== SDAD1, Protein SDA1 in Gallus gallus [A0A8V0XLN0] ==

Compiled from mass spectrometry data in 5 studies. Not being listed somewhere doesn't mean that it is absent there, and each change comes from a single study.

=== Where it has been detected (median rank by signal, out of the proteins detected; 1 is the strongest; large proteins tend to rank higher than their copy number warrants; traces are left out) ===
bursa of Fabricius (Gallus gallus with Reticuloendotheliosis virus)	no. 2000 of 5600 (1 study)
midbrain	no. 2600 of 5800 (1 study)
DT40 cells	no. 2900 of 5100 (2 studies, 2200 to 3500)
chondrogenic micromass culture	no. 3600 of 5900 (1 study)

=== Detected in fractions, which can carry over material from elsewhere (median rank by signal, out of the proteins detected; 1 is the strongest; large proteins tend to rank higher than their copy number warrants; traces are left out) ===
DT40 cells, chromatin	no. 500 of 4200 (1 study)

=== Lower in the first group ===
day 6 vs day 1 of chondrogenic culture, in chondrogenic micromass cultures from chicken embryonic limb bud chondroprogenitor cells: 1.6× (n=3)